# LDBPK_312230 (ARM-like helical domain-containing protein), Leishmania donovani [E9BMZ4]

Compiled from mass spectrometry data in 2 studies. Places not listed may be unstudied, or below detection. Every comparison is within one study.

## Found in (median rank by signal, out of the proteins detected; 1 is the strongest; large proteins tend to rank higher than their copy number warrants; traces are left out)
* cultured cells: no. 1600 of 5800 (2 studies, 1000 to 2200)

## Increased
* 24 h putrescine starvation vs putrescine-supplemented 0 h [Leishmania donovani ornithine decarboxylase deletion (del-odc) promastigotes]: 1.4x (n=3)
* 48 h putrescine starvation vs putrescine-supplemented 0 h [Leishmania donovani ornithine decarboxylase deletion (del-odc) promastigotes]: 1.6x (n=3)
* 48 h spermidine starvation vs spermidine-supplemented 0 h [Leishmania donovani spermidine synthase deletion (del-spdsyn) promastigotes]: 1.5x (n=3)